== Bos taurus SERPINA3-2 Serpin A3-2 ==

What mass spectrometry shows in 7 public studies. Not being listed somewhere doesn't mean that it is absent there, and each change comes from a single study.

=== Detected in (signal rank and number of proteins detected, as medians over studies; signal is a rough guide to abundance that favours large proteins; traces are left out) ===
- anterior pituitary; no. 150 of 3800 (1 study)
- corpus luteum; no. 150 of 1700 (1 study)
- kefir (microbial community with Bos taurus); no. 110 of 390 (1 study)
- kidney; no. 400 of 5200 (1 study)
- milk; no. 91 of 160 (1 study)
- rumen epithelium; no. 640 of 3000 (1 study)
- myoblasts; no. 1300 of 4800 (1 study)

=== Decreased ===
- estrous cycle day 8-12 vs day 5-7, in corpus luteum of German Fleckvieh dairy cows: 1.7-fold (n=8)